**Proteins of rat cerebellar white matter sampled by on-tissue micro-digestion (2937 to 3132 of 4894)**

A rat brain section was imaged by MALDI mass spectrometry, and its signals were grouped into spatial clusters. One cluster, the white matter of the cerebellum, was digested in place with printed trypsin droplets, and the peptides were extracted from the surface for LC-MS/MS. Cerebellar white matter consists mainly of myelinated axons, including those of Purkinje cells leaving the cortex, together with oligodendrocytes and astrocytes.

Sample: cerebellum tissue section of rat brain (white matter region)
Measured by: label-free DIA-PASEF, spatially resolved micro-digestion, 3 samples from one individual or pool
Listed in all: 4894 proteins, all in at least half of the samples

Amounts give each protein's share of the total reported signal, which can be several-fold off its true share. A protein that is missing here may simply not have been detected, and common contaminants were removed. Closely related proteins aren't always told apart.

Ras-related protein Rab-12 (Rab12): 21 ppm; Breakpoint cluster region protein (Bcr): 21 ppm; Phosphoglucomutase-like protein 5 (Pgm5): 21 ppm; WD repeat-containing protein 44 (Wdr44): 21 ppm; 3',5'-cyclic-AMP phosphodiesterase 4B (Pde4b): 21 ppm; LYR motif-containing protein 9 (Lyrm9): 21 ppm; Extended synaptotagmin-2 (Esyt2): 21 ppm; Neurofibromin (Nf1): 21 ppm; Similar to Myosin light chain 1 slow a (Predicted) (Myl6bl1): 21 ppm; E3 ubiquitin-protein ligase (Itch): 21 ppm; Protein C-mannosyl-transferase DPY19L1 (Dpy19l1): 21 ppm; CLPTM1 regulator of GABA type A receptor forward trafficking (Clptm1): 21 ppm; Myotubularin-related protein 9 (Mtmr9): 21 ppm; RCG32973 (Fbll1): 21 ppm; Cysteine protease ATG4B (Atg4b): 21 ppm; Complement C1q tumor necrosis factor-related protein 4 (C1qtnf4): 21 ppm; Remodeling and spacing factor 1 (Rsf1): 21 ppm; Flad1: 21 ppm; Sprouty protein with EVH-1 domain 1, related sequence (Spred1): 21 ppm; InaD-like protein (Patj): 21 ppm.
ATP-binding cassette sub-family D member 2 (Abcd2): 21 ppm; E3 SUMO-protein ligase RanBP2 (Ranbp2): 21 ppm; Repulsive guidance molecule BMP co-receptor a (Rgma): 21 ppm, found in 2 of 3; Protein-tyrosine kinase 2-beta (Ptk2b): 21 ppm; Family with sequence similarity 98, member C (Fam98c): 21 ppm; Luc7l: 21 ppm; Ankyrin repeat domain-containing protein 34A (Ankrd34a): 21 ppm; Transcription elongation regulator 1 (Tcerg1): 21 ppm; Transmembrane protein 132A (Tmem132a): 21 ppm; Calcium load-activated calcium channel (Tmco1): 21 ppm; WD repeat domain 82 (Wdr82): 21 ppm; Myocyte-specific enhancer factor 2D (Mef2d): 21 ppm; Pro-interleukin-16 (Il16): 21 ppm, found in 2 of 3; Disks large-associated protein 2 (Dlgap2): 21 ppm, found in 2 of 3; Thiopurine S-methyltransferase (Tpmt): 21 ppm; Protein transport protein sec16 (Sec16a): 21 ppm; Integral membrane protein 2C (Itm2c): 21 ppm; E3 ubiquitin-protein ligase RNF123 (Rnf123): 21 ppm; Regulator of microtubule dynamics protein 1 (Rmdn1): 21 ppm; Nuclear receptor coactivator 5 (Ncoa5): 21 ppm.
Protein MEMO1 (Memo1): 21 ppm; ARFGEF family member 3 (Arfgef3): 21 ppm; Syntaxin-binding protein 5-like (Stxbp5l): 21 ppm; DDB1- and CUL4-associated factor 7 (Dcaf7): 21 ppm; Potassium/sodium hyperpolarization-activated cyclic nucleotide-gated channel 4 (Hcn4): 21 ppm; Tissue alpha-L-fucosidase (Fuca1): 20 ppm; PTPRF interacting protein alpha 1 (Ppfia1): 20 ppm; Kynurenine/alpha-aminoadipate aminotransferase, mitochondrial (Aadat): 20 ppm; 7-dehydrocholesterol reductase (Dhcr7): 20 ppm; Early endosome antigen 1 (Eea1): 20 ppm; SEC14 domain and spectrin repeat-containing protein 1 (Sestd1): 20 ppm; Aspartate--tRNA ligase, mitochondrial (Dars2): 20 ppm; OX-2 membrane glycoprotein (Cd200): 20 ppm; RAC-alpha serine/threonine-protein kinase (Akt1): 20 ppm; Myb-binding protein 1A (Mybbp1a): 20 ppm; Nicotinamide phosphoribosyltransferase (Nampt): 20 ppm; Iron-sulfur cluster co-chaperone protein HscB (Hscb): 20 ppm; Armadillo repeat-containing X-linked protein 3 (Armcx3): 20 ppm; Calmin (Clmn): 20 ppm; Metal transporter CNNM2 (Cnnm2): 20 ppm.
Regulatory-associated protein of mTOR (Rptor): 20 ppm; Protein phosphatase 6, regulatory subunit 3 (Ppp6r3): 20 ppm; Proteasome assembly chaperone 1 (Psmg1): 20 ppm; Ral GTPase-activating protein subunit alpha-1 (Ralgapa1): 20 ppm; P-type phospholipid transporter (Abcb1a): 20 ppm; Large ribosomal subunit protein uL1m (Mrpl1): 20 ppm; Cyclin-dependent kinase 14 (Cdk14): 20 ppm; Small ribosomal subunit protein eS24 (Rps24): 20 ppm; Large ribosomal subunit protein uL16m (Mrpl16): 20 ppm; COMM domain containing 10 (Commd10): 20 ppm; Family with sequence similarity 185, member A (Fam185a): 20 ppm; FGF1 intracellular binding protein (Fibp): 20 ppm; RAB guanine nucleotide exchange factor 1 (Rabgef1): 20 ppm; RCG51149 (Trir): 20 ppm; Acetylcholinesterase (Ache): 20 ppm; Neuroendocrine protein 7B2 (Scg5): 20 ppm; Inter alpha-trypsin inhibitor, heavy chain 4 (Itih4): 20 ppm; Chloride intracellular channel protein 1 (Clic1): 20 ppm; RCG49780, isoform CRA_b (Ntan1): 20 ppm; Sec1 family domain containing 2 (Scfd2): 20 ppm.
Ankyrin repeat and sterile alpha motif domain containing 1A (Anks1a): 20 ppm; Coiled-coil domain containing 186 (Ccdc186): 20 ppm, found in 2 of 3; Phospholipase D1 (Pld1): 20 ppm; Elongator complex protein 3 (Elp3): 20 ppm; C-terminal-binding protein 2 (Ctbp2): 20 ppm; Ras-related protein Rab-30 (Rab30): 20 ppm; Conserved oligomeric Golgi complex subunit 6 (Cog6): 20 ppm; Arginine-hydroxylase NDUFAF5, mitochondrial (Ndufaf5): 20 ppm; Actin related protein 3B (Actr3b): 20 ppm; Selenoprotein F (Selenof): 20 ppm; LOC103692210: 20 ppm; Synaptotagmin-3 (Syt3): 20 ppm; PAXX, non-homologous end joining factor (Paxx): 20 ppm; Serine and arginine rich splicing factor 11 (Srsf11): 20 ppm; Protein unc-119 homolog A (Unc119): 20 ppm; SWI/SNF related, matrix associated, actin dependent regulator of chromatin, subfamily a, member 2 (Smarca2): 20 ppm; Selenocysteine lyase (Scly): 20 ppm; RNA-binding protein 10 (Rbm10): 20 ppm; E3 ubiquitin-protein ligase (Hectd1): 20 ppm; Protein phosphatase 1 regulatory subunit (Ppp1r12b): 20 ppm.
Adrenodoxin, mitochondrial (Fdx1): 20 ppm; Gamma-aminobutyric acid receptor-associated protein (Gabarap): 20 ppm; Mitogen-activated protein kinase kinase kinase 20 (Map3k20): 20 ppm; Serine/threonine-protein phosphatase 2A 55 kDa regulatory subunit B delta isoform (Ppp2r2d): 20 ppm; Ankyrin repeat domain-containing protein 17 (Ankrd17): 20 ppm; Rho guanine nucleotide exchange factor 10 (Arhgef10): 20 ppm; DnaJ homolog subfamily C member 10 (Dnajc10): 20 ppm; Prostaglandin E synthase 3 (Ptges3): 20 ppm; Seizure 6-like protein 2 (Sez6l2): 20 ppm; Pleckstrin homology-like domain family B member 1 (Phldb1): 20 ppm; Ubiquitin-associated domain-containing protein 1 (Ubac1): 20 ppm; SEC24 related gene family, member A (S. cerevisiae) (Predicted) (Sec24a): 20 ppm; BolA-like protein 1 (Bola1): 20 ppm; Nucleotidyltransferase MB21D2 (Mb21d2): 20 ppm; Golgi SNAP receptor complex member 2 (Gosr2): 19 ppm; Spectrin alpha chain, erythrocytic 1 (Spta1): 19 ppm; Tankyrase 1 binding protein 1 (Tnks1bp1): 19 ppm; Proteasomal ubiquitin receptor ADRM1 (Adrm1): 19 ppm; LSM family member 14B (Lsm14b): 19 ppm; Ribosome-recycling factor, mitochondrial (Mrrf): 19 ppm.
N-alpha-acetyltransferase 25, NatB auxiliary subunit (Naa25): 19 ppm; Archaemetzincin-2 (Amz2): 19 ppm; Sirtuin 3 (Sirt3): 19 ppm; Double-stranded RNA-binding protein Staufen homolog 1 (Stau1): 19 ppm; RCG63605 (rCG_63605): 19 ppm; Leukocyte elastase inhibitor A (Serpinb1a): 19 ppm; Catenin alpha 3 (Ctnna3): 19 ppm; DOP1 leucine zipper like protein B (Dop1b): 19 ppm, found in 2 of 3; Phosphatidylinositol 3,4,5-trisphosphate-dependent Rac exchanger 1 protein (Prex1): 19 ppm; Nuclear pore complex protein Nup155 (Nup155): 19 ppm; Phytanoyl-CoA dioxygenase, peroxisomal (Phyh): 19 ppm; TNF receptor-associated factor (Traf3): 19 ppm; Serine protease HTRA1 (Htra1): 19 ppm; Nuclear receptor interacting protein 2 (Nrip2): 19 ppm; Myeloid-derived growth factor (Mydgf): 19 ppm; Alpha-N-acetylgalactosaminidase (Naga): 19 ppm; Dual specificity tyrosine-phosphorylation-regulated kinase 1A (Dyrk1a): 19 ppm; Rap guanine nucleotide exchange factor 5 (Rapgef5): 19 ppm; C2 domain-containing protein 5 (C2cd5): 19 ppm; Zinc finger RNA-binding protein (Zfr): 19 ppm.
N-acetylgalactosamine kinase (Galk2): 19 ppm; TBC1 domain family member 9B (Tbc1d9b): 19 ppm; Zdhhc20: 19 ppm; Dolichyl-diphosphooligosaccharide--protein glycosyltransferase subunit STT3B (Stt3b): 19 ppm; SURP and G patch domain containing 2 (Sugp2): 19 ppm; Adaptin ear-binding coat-associated protein 2 (Necap2): 19 ppm; Short coiled-coil protein (Scoc): 19 ppm; Integrin-linked kinase-associated serine/threonine phosphatase 2C (Ilkap): 19 ppm; Coiled coil domain containing 88A (Ccdc88a): 19 ppm; DnaJ homolog subfamily C member 8 (Dnajc8): 19 ppm; Endoplasmic reticulum aminopeptidase 1 (Erap1): 19 ppm; E3 ubiquitin-protein ligase TRIM9 (Trim9): 19 ppm; Solute carrier family 39 member 10 (Slc39a10): 19 ppm; Phosphatidylinositol 3,4,5-trisphosphate 3-phosphatase and dual-specificity protein phosphatase PTEN (Pten): 19 ppm; Formin 2 (Fmn2): 19 ppm; Acyl-coenzyme A thioesterase MBLAC2 (Mblac2): 19 ppm; Leucine rich repeats and calponin homology domain containing 1 (Lrch1): 19 ppm; Serine/threonine-protein phosphatase 2A 65 kDa regulatory subunit A beta isoform (Ppp2r1b): 19 ppm; Anamorsin (Ciapin1): 19 ppm; Rho-associated protein kinase 1 (Rock1): 19 ppm.
TP53-binding protein 1 (Tp53bp1): 19 ppm; Mitochondrial adenyl nucleotide antiporter SLC25A23 (Slc25a23): 19 ppm; GTP-binding protein 1 (Gtpbp1): 19 ppm; Transport and golgi organization 2 homolog (Tango2): 19 ppm; Prefoldin subunit 5 (Pfdn5): 19 ppm; Chromogranin-A (Chga): 19 ppm; Small G protein signaling modulator 1 (Sgsm1): 19 ppm; Kinase non-catalytic C-lobe domain-containing protein 1 (Kndc1): 19 ppm; Charged multivesicular body protein 2A (Chmp2a): 19 ppm; Testis expressed gene 264 homolog (Mouse), isoform CRA_a (Tex264): 19 ppm; Calcineurin B homologous protein 3 (Tesc): 19 ppm; Interferon-induced protein 35 (Ifi35): 19 ppm; Growth hormone-inducible transmembrane protein (Ghitm): 19 ppm; 3-ketoacyl-CoA thiolase B, peroxisomal (Acaa1b/Acaa1a): 19 ppm; Serine--tRNA ligase, mitochondrial (Sars2): 19 ppm; Tetratricopeptide repeat protein 9C (Ttc9c): 19 ppm; Mitochondrial import inner membrane translocase subunit Tim10 B (Timm10b): 19 ppm; Glia-derived nexin (Serpine2): 19 ppm; SLAIN motif family, member 2 (Slain2): 19 ppm; Cullin-4A (Cul4a): 19 ppm.
Serine protease inhibitor A3N (Serpina3n): 19 ppm; Trafficking protein particle complex subunit 12 (Trappc12): 19 ppm; Fibronectin type III and SPRY domain containing 1-like (Fsd1l): 19 ppm; Basement membrane-specific heparan sulfate proteoglycan core protein (Hspg2): 19 ppm; FERM domain-containing protein 8 (Frmd8): 19 ppm; Trafficking protein particle complex subunit 2-like protein (Trappc2l): 19 ppm; Cathepsin B (Ctsb): 19 ppm; RCG25684, isoform CRA_a (Tmod3): 19 ppm; Vesicular glutamate transporter 2 (Slc17a6): 19 ppm; Glutamyl-tRNA(Gln) amidotransferase subunit B, mitochondrial (Gatb): 19 ppm; Bridge-like lipid transfer protein family member 3A (Bltp3a): 19 ppm; Dedicator of cytokinesis 5 (Dock5): 18 ppm; Hsp70-binding protein 1 (Hspbp1): 18 ppm; Small ribosomal subunit protein mS31 (Mrps31): 18 ppm; Delta(14)-sterol reductase LBR (Lbr): 18 ppm; Complement factor B (Cfb): 18 ppm.